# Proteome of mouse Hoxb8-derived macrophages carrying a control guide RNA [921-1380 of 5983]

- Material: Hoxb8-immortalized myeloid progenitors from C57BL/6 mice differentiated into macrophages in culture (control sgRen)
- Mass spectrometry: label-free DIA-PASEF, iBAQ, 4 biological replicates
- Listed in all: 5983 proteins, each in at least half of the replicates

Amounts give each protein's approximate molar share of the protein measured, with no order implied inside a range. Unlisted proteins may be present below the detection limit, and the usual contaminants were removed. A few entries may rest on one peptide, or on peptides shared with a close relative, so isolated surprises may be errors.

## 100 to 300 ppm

| Symbol | Name |
| --- | --- |
| Abcb7 | Iron-sulfur clusters transporter ABCB7, mitochondrial |
| Abcd1 | ATP-binding cassette sub-family D member 1 |
| Abce1 | ATP-binding cassette sub-family E member 1 |
| Abcf1 | ATP-binding cassette sub-family F member 1 |
| Abhd14b | Putative protein-lysine deacylase ABHD14B |
| Acadsb | Short/branched chain specific acyl-CoA dehydrogenase, mitochondrial |
| Acadvl | Very long-chain specific acyl-CoA dehydrogenase, mitochondrial |
| Acod1 | Aconitate decarboxylase 1 |
| Acot1 | Acyl-coenzyme A thioesterase 1 |
| Acot13 | Acyl-coenzyme A thioesterase 13 |
| Acox3 | Peroxisomal acyl-coenzyme A oxidase 3 |
| Actl6a | Actin-like protein 6A |
| Adk | Adenosine kinase |
| Aimp1 | Aminoacyl tRNA synthase complex-interacting multifunctional protein 1 |
| Aimp2 | Aminoacyl tRNA synthase complex-interacting multifunctional protein 2 |
| Aip | AH receptor-interacting protein |
| Akr1b10 | Aldo-keto reductase family 1, member B10 (aldose reductase) |
| Akr1b7 | Aldo-keto reductase family 1 member B7 |
| Aldh18a1 | Delta-1-pyrroline-5-carboxylate synthase |
| Aldh3b1 | Aldehyde dehydrogenase family 3 member B1 |
| Ankfy1 | Rabankyrin-5 |
| Anpep | Aminopeptidase N |
| Aoah | Acyloxyacyl hydrolase |
| Ap1g1 | AP-1 complex subunit gamma-1 |
| Ap1m1 | AP-1 complex subunit mu-1 |
| Ap2a2 | AP-2 complex subunit alpha-2 |
| Ap2s1 | AP-2 complex subunit sigma |
| Ap3b1 | AP-3 complex subunit beta-1 |
| Ap3d1 | AP-3 complex subunit delta-1 |
| Ap3s1 | AP-3 complex subunit sigma-1 |
| Apeh | Acylamino-acid-releasing enzyme |
| Apex1 | DNA repair nuclease/redox regulator APEX1 |
| Apmap | Adipocyte plasma membrane-associated protein |
| Arap1 | Arf-GAP with Rho-GAP domain, ANK repeat and PH domain-containing protein 1 |
| Arf4 | ADP-ribosylation factor 4 |
| Arhgap17 | Rho GTPase-activating protein 17 |
| Arhgap25 | Rho GTPase-activating protein 25 |
| Arl3 | ADP-ribosylation factor-like protein 3 |
| Arpp19 | cAMP-regulated phosphoprotein 19 |
| Arrb1 | Beta-arrestin-1 |
| Asns | Asparagine synthetase [glutamine-hydrolyzing] |
| Atp2a2 | Sarcoplasmic/endoplasmic reticulum calcium ATPase 2 |
| Atp2a3 | Calcium-transporting ATPase |
| Atp6ap2 | Renin receptor |
| Atp6v0a1 | V-type proton ATPase 116 kDa subunit a 1 |
| Babam2 | BRISC and BRCA1-A complex member 2 |
| Brcc3 | Lys-63-specific deubiquitinase BRCC36 |
| Bst1 | ADP-ribosyl cyclase/cyclic ADP-ribose hydrolase |
| Btf3 | Transcription factor BTF3 |
| Bud31 | Protein BUD31 homolog |
| Cab39 | Calcium-binding protein 39 |
| Cand1 | Cullin-associated NEDD8-dissociated protein 1 |
| Capn1 | Calpain-1 catalytic subunit |
| Caprin1 | Caprin-1 |
| Carhsp1 | Calcium-regulated heat stable protein 1 |
| Casp3 | Caspase-3 |
| Casp6 | Caspase-6 |
| Cbfb | Core-binding factor subunit beta |
| Cbr1 | Carbonyl reductase [NADPH] 1 |
| Ccdc47 | PAT complex subunit CCDC47 |
| Cd200r1 | Cell surface glycoprotein CD200 receptor 1 |
| Cd81 | CD81 antigen |
| Cdk6 | Cyclin-dependent kinase 6 |
| Cdv3 | Protein CDV3 |
| Celf2 | CUGBP Elav-like family member 2 |
| Cers2 | Ceramide synthase 2 |
| Cfp | Properdin |
| Chmp2a | Charged multivesicular body protein 2a |
| Chordc1 | Cysteine and histidine-rich domain-containing protein 1 |
| Ciao2a | Cytosolic iron-sulfur assembly component 2A |
| Cisd1 | CDGSH iron-sulfur domain-containing protein 1 |
| Cisd2 | CDGSH iron-sulfur domain-containing protein 2 |
| Clec12a | C-type lectin domain family 12, member a |
| Clint1 | Clathrin interactor 1 |
| Cmc1 | COX assembly mitochondrial protein homolog |
| Cmc2 | COX assembly mitochondrial protein 2 homolog |
| Cnbp | Cellular nucleic acid binding protein |
| Cnpy3 | Protein canopy homolog 3 |
| Colgalt1 | Procollagen galactosyltransferase 1 |
| Commd3 | COMM domain-containing protein 3 |
| Commd9 | COMM domain-containing protein 9 |
| Copg2 | Coatomer subunit gamma-2 |
| Cops4 | COP9 signalosome complex subunit 4 |
| Cox17 | Cytochrome c oxidase copper chaperone |
| Cse1l | Exportin-2 |
| Csnk2a1 | Casein kinase II subunit alpha |
| Csnk2b | Casein kinase II subunit beta |
| Csrp1 | Cysteine and glycine-rich protein 1 |
| Ctbp1 | C-terminal-binding protein 1 |
| Ctps2 | CTP synthase 2 |
| Cyc1 | Cytochrome c1, heme protein, mitochondrial |
| Cyria | CYFIP-related Rac1 interactor A |
| Dbt | Lipoamide acyltransferase component of branched-chain alpha-keto acid dehydrogenase complex, mitochondrial |
| Dcps | m7GpppX diphosphatase |
| Dctn1 | Dynactin subunit 1 |
| Ddb1 | DNA damage-binding protein 1 |
| Ddx21 | Nucleolar RNA helicase 2 |
| Ddx6 | Probable ATP-dependent RNA helicase DDX6 |
| Dek | Protein DEK |
| Dennd1a | DENN domain-containing protein 1A |
| Dhdh | Trans-1,2-dihydrobenzene-1,2-diol dehydrogenase |
| Dhfr | Dihydrofolate reductase |
| Dhrs7 | Dehydrogenase/reductase SDR family member 7 |
| Dhx15 | ATP-dependent RNA helicase DHX15 |
| Dnaja2 | DnaJ homolog subfamily A member 2 |
| Dnajc10 | DnaJ homolog subfamily C member 10 |
| Dnajc13 | DnaJ heat shock protein family (Hsp40) member C13 |
| Dnajc3 | DnaJ homolog subfamily C member 3 |
| Dok2 | Docking protein 2 |
| Dpp3 | Dipeptidyl peptidase 3 |
| Dync1li1 | Cytoplasmic dynein 1 light intermediate chain 1 |
| Dynlt1 | Dynein light chain Tctex-type 1 |
| Eci1 | Enoyl-CoA delta isomerase 1, mitochondrial |
| Eea1 | Early endosome antigen 1 |
| Eef1a2 | Elongation factor 1-alpha 2 |
| Eftud2 | 116 kDa U5 small nuclear ribonucleoprotein component |
| Ehd2 | EH domain-containing protein 2 |
| Eif2s2 | Eukaryotic translation initiation factor 2 subunit 2 |
| Eif3d | Eukaryotic translation initiation factor 3 subunit D |
| Eif3k | Eukaryotic translation initiation factor 3 subunit K |
| Eif3m | Eukaryotic translation initiation factor 3 subunit M |
| Eif4g2 | Eukaryotic translation initiation factor 4 gamma 2 |
| Eif4h | Eukaryotic translation initiation factor 4H |
| Eif5 | Eukaryotic translation initiation factor 5 |
| Eif5b | Eukaryotic translation initiation factor 5B |
| Elmo1 | Engulfment and cell motility protein 1 |
| Elmo2 | Engulfment and cell motility protein 2 |
| Emd | Emerin |
| Endod1 | Endonuclease domain-containing 1 protein |
| Erap1 | Endoplasmic reticulum aminopeptidase 1 |
| Evl | Ena/VASP-like protein |
| Ezr | Ezrin |
| Fam162a | Protein FAM162A |
| Fasn | Fatty acid synthase |
| Fbl | rRNA 2'-O-methyltransferase fibrillarin |
| Fen1 | Flap endonuclease 1 |
| Fkbp3 | Peptidyl-prolyl cis-trans isomerase FKBP3 |
| Fkbp4 | Peptidyl-prolyl cis-trans isomerase FKBP4 |
| Flii | Protein flightless-1 homolog |
| Fnbp1 | Formin binding protein 1 |
| Fubp1 | Far upstream element (FUSE) binding protein 1 |
| Fxyd5 | FXYD domain-containing ion transport regulator 5 |
| G3bp2 | Ras GTPase-activating protein-binding protein 2 |
| Gabarap | Gamma-aminobutyric acid receptor-associated protein |
| Gale | UDP-glucose 4-epimerase |
| Galk1 | Galactokinase |
| Galnt7 | N-acetylgalactosaminyltransferase 7 |
| Gamt | Guanidinoacetate N-methyltransferase |
| Gart | Trifunctional purine biosynthetic protein adenosine-3 |
| Gatd1 | Glutamine amidotransferase-like class 1 domain-containing protein 1 |
| Gdi1 | Rab GDP dissociation inhibitor alpha |
| Gfus | GDP-L-fucose synthase |
| Glrx5 | Glutaredoxin-related protein 5, mitochondrial |
| Gmfg | Glia maturation factor gamma |
| Gmppa | Mannose-1-phosphate guanylyltransferase regulatory subunit alpha |
| Gmppb | Mannose-1-phosphate guanylyltransferase catalytic subunit beta |
| Gna13 | Guanine nucleotide-binding protein subunit alpha-13 |
| Gnaq | Guanine nucleotide-binding protein G(q) subunit alpha |
| Gnas | Guanine nucleotide-binding protein G(s) subunit alpha isoforms short |
| Gps1 | G protein pathway suppressor 1 |
| Gpx4 | Phospholipid hydroperoxide glutathione peroxidase GPX4 |
| Grk2 | Beta-adrenergic receptor kinase 1 |
| Hars1 | Histidine--tRNA ligase, cytoplasmic |
| Hdlbp | Vigilin |
| Hibch | 3-hydroxyisobutyryl-CoA hydrolase, mitochondrial |
| Hk2 | Hexokinase-2 |
| Hmgcl | Hydroxymethylglutaryl-CoA lyase, mitochondrial |
| Hnrnpa0 | Heterogeneous nuclear ribonucleoprotein A0 |
| Hnrnpdl | Heterogeneous nuclear ribonucleoprotein D-like |
| Hnrnpll | Heterogeneous nuclear ribonucleoprotein L-like |
| Hpgd | 15-hydroxyprostaglandin dehydrogenase [NAD(+)] |
| Hsbp1 | Heat shock factor-binding protein 1 |
| Hsd17b4 | Peroxisomal multifunctional enzyme type 2 |
| Hspa1b | Heat shock 70 kDa protein 1B |
| Hspbp1 | Hsp70-binding protein 1 |
| Hsph1 | Heat shock protein 105 kDa |
| Htatip2 | Protein HTATIP2 |
| Iah1 | Isoamyl acetate-hydrolyzing esterase 1 homolog |
| Iars1 | Isoleucine--tRNA ligase, cytoplasmic |
| Ide | Insulin degrading enzyme |
| Idh3g | Isocitrate dehydrogenase [NAD] subunit gamma 1, mitochondrial |
| Ifit1 | Antiviral innate immune response effector IFIT1 |
| Ifit3 | Interferon-induced protein with tetratricopeptide repeats 3 |
| Igf2bp3 | Insulin-like growth factor 2 mRNA-binding protein 3 |
| Impa1 | Inositol-1-monophosphatase |
| Impdh2 | Inosine-5'-monophosphate dehydrogenase 2 |
| Inpp5d | Phosphatidylinositol 3,4,5-trisphosphate 5-phosphatase 1 |
| Irf5 | Interferon regulatory factor 5 |
| Irgm1 | Immunity-related GTPase family M protein 1 |
| Isoc2a | Isochorismatase domain-containing protein 2A |
| Isyna1 | Inositol-3-phosphate synthase 1 |
| Itm2b | Integral membrane protein 2B |
| Ivd | Isovaleryl-CoA dehydrogenase, mitochondrial |
| Jpt2 | Jupiter microtubule associated homolog 2 |
| Kcnab2 | Voltage-gated potassium channel subunit beta-2 |
| Kpna1 | Importin subunit alpha-5 |
| Lamtor5 | Ragulator complex protein LAMTOR5 |
| Lap3 | Cytosol aminopeptidase |
| Lars1 | Leucine--tRNA ligase, cytoplasmic |
| Lbr | Delta(14)-sterol reductase LBR |
| Letm1 | Mitochondrial proton/calcium exchanger protein |
| Limd2 | LIM domain-containing protein 2 |
| Lpl | Lipoprotein lipase |
| Lrpprc | Leucine-rich PPR motif-containing protein, mitochondrial |
| Lrrc47 | Leucine-rich repeat-containing protein 47 |
| Lrrfip1 | Leucine-rich repeat flightless-interacting protein 1 |
| Lsm6 | U6 snRNA-associated Sm-like protein LSm6 |
| Lsm8 | U6 snRNA-associated Sm-like protein LSm8 |
| Lxn | Latexin |
| Lyrm4 | LYR motif-containing protein 4 |
| M6pr | Cation-dependent mannose-6-phosphate receptor |
| Map1s | Microtubule-associated protein 1S |
| Map2k1 | Dual specificity mitogen-activated protein kinase kinase 1 |
| Mars1 | Methionine--tRNA ligase, cytoplasmic |
| Mat2a | S-adenosylmethionine synthase isoform type-2 |
| Mat2b | Methionine adenosyltransferase 2 subunit beta |
| Mcfd2 | Multiple coagulation factor deficiency protein 2 homolog |
| Mcm5 | DNA replication licensing factor MCM5 |
| Mcm6 | DNA replication licensing factor MCM6 |
| Mcm7 | DNA replication licensing factor MCM7 |
| Mcts1 | Malignant T-cell-amplified sequence 1 |
| Micos10 | MICOS complex subunit Mic10 |
| Mogs | Mannosyl-oligosaccharide glucosidase |
| Mpst | 3-mercaptopyruvate sulfurtransferase |
| Mrps23 | Small ribosomal subunit protein mS23 |
| Mrps34 | Small ribosomal subunit protein mS34 |
| Msr1 | Macrophage scavenger receptor types I and II |
| Mtco1 | Cytochrome c oxidase subunit 1 |
| Mtdh | Protein LYRIC |
| Mthfd1 | C-1-tetrahydrofolate synthase, cytoplasmic |
| Mthfd1l | Monofunctional C1-tetrahydrofolate synthase, mitochondrial |
| Myadm | Myeloid-associated differentiation marker |
| Mybbp1a | Myb-binding protein 1A |
| Myg1 | MYG1 exonuclease |
| Myo1c | Unconventional myosin-Ic |
| Myo1e | Unconventional myosin-Ie |
| Naa15 | N(alpha)-acetyltransferase 15, NatA auxiliary subunit |
| Naa50 | N-alpha-acetyltransferase 50 |
| Napg | Gamma-soluble NSF attachment protein |
| Naxe | NAD(P)H-hydrate epimerase |
| Nckap1l | Nck-associated protein 1-like |
| Ncstn | Nicastrin |
| Ndrg1 | Protein NDRG1 |
| Ndufb3 | NADH dehydrogenase [ubiquinone] 1 beta subcomplex subunit 3 |
| Ndufb6 | NADH dehydrogenase [ubiquinone] 1 beta subcomplex subunit 6 |
| Ndufb8 | NADH dehydrogenase [ubiquinone] 1 beta subcomplex subunit 8, mitochondrial |
| Ndufs2 | NADH dehydrogenase [ubiquinone] iron-sulfur protein 2, mitochondrial |
| Ndufs6 | NADH dehydrogenase [ubiquinone] iron-sulfur protein 6, mitochondrial |
| Ndufs7 | NADH dehydrogenase [ubiquinone] iron-sulfur protein 7, mitochondrial |
| Nipsnap1 | Protein NipSnap homolog 1 |
| Nipsnap3b | Protein NipSnap homolog 3B |
| Nop56 | Nucleolar protein 56 |
| Npc1 | NPC intracellular cholesterol transporter 1 |
| Npepps | Puromycin-sensitive aminopeptidase |
| Nploc4 | NPL4 homolog, ubiquitin recognition factor |
| Nptn | Neuroplastin |
| Nsd2 | Histone-lysine N-methyltransferase NSD2 |
| Nsdhl | Sterol-4-alpha-carboxylate 3-dehydrogenase, decarboxylating |
| Nsfl1c | NSFL1 cofactor p47 |
| Nsun2 | RNA cytosine C(5)-methyltransferase NSUN2 |
| Nup85 | Nuclear pore complex protein Nup85 |
| Nutf2 | Nuclear transport factor 2 |
| Oas3 | 2'-5'-oligoadenylate synthase 3 |
| Oxsr1 | Serine/threonine-protein kinase OSR1 |
| Padi2 | Protein-arginine deiminase type-2 |
| Pak1 | non-specific serine/threonine protein kinase |
| Parp3 | Protein mono-ADP-ribosyltransferase PARP3 |
| Pbdc1 | Protein PBDC1 |
| Pdap1 | 28 kDa heat- and acid-stable phosphoprotein |
| Pdcd10 | Programmed cell death protein 10 |
| Pde6d | Retinal rod rhodopsin-sensitive cGMP 3',5'-cyclic phosphodiesterase subunit delta |
| Pdhx | Pyruvate dehydrogenase protein X component, mitochondrial |
| Pdlim5 | PDZ and LIM domain protein 5 |
| Pdxdc1 | Pyridoxal-dependent decarboxylase domain-containing protein 1 |
| Pea15 | Astrocytic phosphoprotein PEA-15 |
| Pfdn5 | Prefoldin subunit 5 |
| Pgp | Glycerol-3-phosphate phosphatase |
| Pgpep1 | Pyroglutamyl-peptidase 1 |
| Pgrmc1 | Membrane-associated progesterone receptor component 1 |
| Pgrmc2 | Membrane-associated progesterone receptor component 2 |
| Phf5a | PHD finger-like domain-containing protein 5A |
| Pi4k2a | Phosphatidylinositol 4-kinase type 2-alpha |
| Picalm | Phosphatidylinositol-binding clathrin assembly protein |
| Pid1 | PTB-containing, cubilin and LRP1-interacting protein |
| Pilra | Paired immunoglobulin-like type 2 receptor alpha |
| Pip4k2a | Phosphatidylinositol 5-phosphate 4-kinase type-2 alpha |
| Plcg2 | 1-phosphatidylinositol 4,5-bisphosphate phosphodiesterase gamma-2 |
| Plgrkt | Plasminogen receptor (KT) |
| Pmpca | Mitochondrial-processing peptidase subunit alpha |
| Ppid | Peptidyl-prolyl cis-trans isomerase D |
| Ppil1 | Peptidyl-prolyl cis-trans isomerase-like 1 |
| Ppme1 | Protein phosphatase methylesterase 1 |
| Ppp1r18 | Phostensin |
| Ppp3r1 | Calcineurin subunit B type 1 |
| Praf2 | PRA1 family protein 2 |
| Preb | Guanine nucleotide-exchange factor SEC12 |
| Prkacb | cAMP-dependent protein kinase catalytic subunit beta |
| Prkcb | Protein kinase C beta type |
| Prmt1 | type I protein arginine methyltransferase |
| Prorsd1 | Prolyl-tRNA synthetase associated domain-containing protein 1 |
| Prpf19 | Pre-mRNA-processing factor 19 |
| Prpf8 | Pre-mRNA-processing-splicing factor 8 |
| Prrc1 | Protein PRRC1 |
| Psat1 | Phosphoserine aminotransferase |
| Psmb10 | Proteasome subunit beta type-10 |
| Psmb7 | Proteasome subunit beta type-7 |
| Psmb9 | Proteasome subunit beta |
| Psmc4 | 26S proteasome regulatory subunit 6B |
| Psmd14 | 26S proteasome non-ATPase regulatory subunit 14 |
| Psmd9 | 26S proteasome non-ATPase regulatory subunit 9 |
| Psme3 | Proteasome activator complex subunit 3 |
| Psmg3 | Proteasome assembly chaperone 3 |
| Ptgr2 | Prostaglandin reductase 2 |
| Ptgs1 | Prostaglandin G/H synthase 1 |
| Ptk2b | non-specific protein-tyrosine kinase |
| Ptma | Prothymosin alpha |
| Ptms | Parathymosin |
| Ptpn7 | Tyrosine-protein phosphatase non-receptor type 7 |
| Pura | Transcriptional activator protein Pur-alpha |
| Pygb | Glycogen phosphorylase, brain form |
| Q8WUR0 | Protein C19orf12 homolog |
| Qki | KH domain-containing RNA-binding protein QKI |
| Rab22a | Ras-related protein Rab-22A |
| Rab35 | Ras-related protein Rab-35 |
| Rab5a | Ras-related protein Rab-5A |
| Rab5b | Ras-related protein Rab-5B |
| Rab7b | Ras-related protein Rab-7b |
| Rab8a | Ras-related protein Rab-8A |
| Rab9a | Ras-related protein Rab-9A |
| Rae1 | mRNA export factor |
| Ralb | Ras-related protein Ral-B |
| Rangap1 | Ran GTPase-activating protein 1 |
| Rap2c | Ras-related protein Rap-2c |
| Raver1 | Ribonucleoprotein PTB-binding 1 |
| Rbbp4 | Histone-binding protein RBBP4 |
| Rbm14 | RNA-binding protein 14 |
| Rbm39 | RNA-binding protein 39 |
| Rbm8a | RNA-binding protein 8A |
| Rbmx | RNA-binding motif protein, X chromosome |
| Rcc2 | Protein RCC2 |
| Renbp | N-acylglucosamine 2-epimerase |
| Rhob | Rho-related GTP-binding protein RhoB |
| Rigi | Antiviral innate immune response receptor RIG-I |
| Rnmt | mRNA cap guanine-N(7) methyltransferase |
| Rp2 | Protein XRP2 |
| Rpa3 | Replication protein A 14 kDa subunit |
| Rps6ka3 | Ribosomal protein S6 kinase alpha-3 |
| Ruvbl2 | RuvB-like 2 |
| Rwdd1 | RWD domain-containing protein 1 |
| Scamp1 | Secretory carrier-associated membrane protein 1 |
| Scamp2 | Secretory carrier-associated membrane protein 2 |
| Scamp3 | Secretory carrier-associated membrane protein |
| Sec23b | Protein transport protein Sec23B |
| Sec31a | Protein transport protein Sec31A |
| Sec61a1 | Protein transport protein Sec61 subunit alpha isoform 1 |
| Selenbp1 | Methanethiol oxidase |
| Sephs1 | Selenide, water dikinase 1 |
| Sf3a2 | Splicing factor 3a, subunit 2 |
| Sf3a3 | Splicing factor 3A subunit 3 |
| Sf3b2 | Splicing factor 3B subunit 2 |
| Sf3b3 | Splicing factor 3B subunit 3 |
| Sfxn1 | Sideroflexin-1 |
| Sgms1 | Phosphatidylcholine:ceramide cholinephosphotransferase 1 |
| Sgta | Small glutamine-rich tetratricopeptide repeat-containing protein alpha |
| Sh3bp1 | SH3 domain-binding protein 1 |
| Sh3gl1 | Endophilin-A2 |
| Sh3glb1 | Endophilin-B1 |
| Shtn1 | Shootin-1 |
| Sirpa | Tyrosine-protein phosphatase non-receptor type substrate 1 |
| Sirt2 | NAD-dependent protein deacetylase sirtuin-2 |
| Skap2 | Src kinase-associated phosphoprotein 2 |
| Skp1 | S-phase kinase-associated protein 1 |
| Slc25a1 | Tricarboxylate transport protein, mitochondrial |
| Slc2a6 | Solute carrier family 2, facilitated glucose transporter member 6 |
| Slc31a1 | High affinity copper uptake protein 1 |
| Slfn5 | Schlafen family member 5 |
| Slirp | SRA stem-loop-interacting RNA-binding protein, mitochondrial |
| Sms | Spermine synthase |
| Snap29 | Synaptosomal-associated protein 29 |
| Snrpa | U1 small nuclear ribonucleoprotein A |
| Snrpc | U1 small nuclear ribonucleoprotein C |
| Snx9 | Sorting nexin-9 |
| Sp100 | Nuclear antigen Sp100 |
| Sphk2 | Sphingosine kinase 2 |
| Spi1 | Transcription factor PU.1 |
| Sptan1 | Spectrin alpha chain, non-erythrocytic 1 |
| Sptbn1 | Spectrin beta chain, non-erythrocytic 1 |
| Sqstm1 | Sequestosome-1 |
| Srp19 | Signal recognition particle 19 kDa protein |
| Srp54 | Signal recognition particle subunit SRP54 |
| Srp68 | Signal recognition particle subunit SRP68 |
| Srp9 | Signal recognition particle 9 kDa protein |
| Srprb | Signal recognition particle receptor subunit beta |
| Srsf2 | Serine/arginine-rich splicing factor 2 |
| Srsf9 | Serine/arginine-rich splicing factor 9 |
| Ssbp1 | Single-stranded DNA-binding protein |
| Stk10 | Serine/threonine-protein kinase 10 |
| Stk24 | Serine/threonine-protein kinase 24 |
| Stoml2 | Stomatin-like protein 2, mitochondrial |
| Stt3a | Dolichyl-diphosphooligosaccharide--protein glycosyltransferase subunit STT3A |
| Stub1 | E3 ubiquitin-protein ligase CHIP |
| Stx12 | Syntaxin-12 |
| Stx8 | Syntaxin-8 |
| Stxbp2 | Syntaxin-binding protein 2 |
| Sucla2 | Succinate--CoA ligase [ADP-forming] subunit beta, mitochondrial |
| Sumo1 | Small ubiquitin-related modifier 1 |
| Swap70 | Switch-associated protein 70 |
| Syngr1 | Synaptogyrin-1 |
| Taok3 | Serine/threonine-protein kinase TAO3 |
| Tap2 | Antigen peptide transporter 2 |
| Tars1 | Threonine--tRNA ligase 1, cytoplasmic |
| Tbc1d13 | TBC1 domain family member 13 |
| Tcea1 | Transcription elongation factor A protein 1 |
| Tes | Testin |
| Tex264 | Testis-expressed protein 264 homolog |
| Timm13 | Mitochondrial import inner membrane translocase subunit Tim13 |
| Timm44 | Mitochondrial import inner membrane translocase subunit TIM44 |
| Timm8a1 | Mitochondrial import inner membrane translocase subunit Tim8 A |
| Tiprl | TIP41-like protein |
| Tlr7 | Toll-like receptor 7 |
| Tm9sf2 | Transmembrane 9 superfamily member 2 |
| Tmem106a | Transmembrane protein 106A |
| Tmpo | Lamina-associated polypeptide 2, isoforms alpha/zeta |
| Tnpo1 | Transportin-1 |
| Tollip | Toll-interacting protein |
| Tomm40 | Mitochondrial import receptor subunit TOM40 homolog |
| Tomm70 | Mitochondrial import receptor subunit TOM70 |
| Tor3a | Torsin-3A |
| Trex1 | Three-prime repair exonuclease 1 |
| Trmt112 | Multifunctional methyltransferase subunit TRM112-like protein |
| Tsfm | Elongation factor Ts, mitochondrial |
| Ttll12 | Tubulin--tyrosine ligase-like protein 12 |
| Tuba1c | Tubulin alpha-1C chain |
| Twf1 | Twinfilin-1 |
| Uba2 | SUMO-activating enzyme subunit 2 |
| Uba6 | Ubiquitin-like modifier-activating enzyme 6 |
| Uba7 | Ubiquitin-like modifier-activating enzyme 7 |
| Ube2z | Ubiquitin-conjugating enzyme E2 Z |
| Ubl4a | Ubiquitin-like protein 4A |
| Uchl3 | Ubiquitin carboxyl-terminal hydrolase isozyme L3 |
| Ufd1 | Ubiquitin recognition factor in ER-associated degradation protein 1 |
| Ufm1 | Ubiquitin-fold modifier 1 |
| Uqcr10 | Cytochrome b-c1 complex subunit 9 |
| Uqcrfs1 | Cytochrome b-c1 complex subunit Rieske, mitochondrial |
| Urod | Uroporphyrinogen decarboxylase |
| Usp4 | Ubiquitin carboxyl-terminal hydrolase 4 |
| Vamp3 | Vesicle-associated membrane protein 3 |
| Vbp1 | Prefoldin subunit 3 |
| Vkorc1l1 | Vitamin K epoxide reductase complex subunit 1-like protein 1 |
| Vma21 | Vacuolar ATPase assembly integral membrane protein Vma21 |
| Vma22 | Vacuolar ATPase assembly protein VMA22 |
| Vti1b | Vesicle transport through interaction with t-SNAREs 1B |
| Was | Actin nucleation-promoting factor WAS |
| Wasf2 | Actin-binding protein WASF2 |
| Xpnpep1 | X-prolyl aminopeptidase (aminopeptidase P) 1, soluble |
| Xpo1 | Exportin-1 |
| Yars1 | Tyrosine--tRNA ligase |
| Yipf5 | Protein YIPF5 |
| Ykt6 | Synaptobrevin homolog YKT6 |
| Zmpste24 | CAAX prenyl protease 1 homolog |